Title: Metabolites identified in Spanish rice cooked with fat

Spanish rice, a dish of rice cooked with fat and usually tomato, onion, garlic and spices, was extracted with ethanol and analysed by reversed-phase liquid chromatography with positive-mode tandem mass spectrometry. Compounds were named by matching fragment spectra to reference libraries, which captures only part of the dish's chemistry.

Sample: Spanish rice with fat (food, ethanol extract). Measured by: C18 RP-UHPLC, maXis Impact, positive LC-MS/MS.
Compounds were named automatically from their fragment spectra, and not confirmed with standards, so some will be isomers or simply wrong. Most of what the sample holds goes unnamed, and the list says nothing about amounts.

Feruloylputrescine; Feruloyltyramine; Glutamyl-S-allylcysteine; Piperanine; Piperolein B; Piperylin; Tryptophan; Tyrosine.

Glutamyl-S-allylcysteine is a sulfur compound characteristic of garlic, and the pepper alkaloids piperanine, piperolein B and piperylin point to black pepper seasoning. Feruloylputrescine and feruloyltyramine are plant hydroxycinnamic acid amides.